== Equus caballus AKR1D1 – aldo-keto reductase family 1, member D1 ==

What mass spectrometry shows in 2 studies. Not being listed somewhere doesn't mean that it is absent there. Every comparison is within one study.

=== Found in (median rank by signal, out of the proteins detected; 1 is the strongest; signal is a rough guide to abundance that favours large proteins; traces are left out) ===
- left atrium; #540 of 3500 (2 studies, 340 to 740)
- right atrium; #860 of 4800 (1 study)
- right ventricle; #890 of 4600 (1 study)
- left ventricle; #1800 of 4500 (1 study)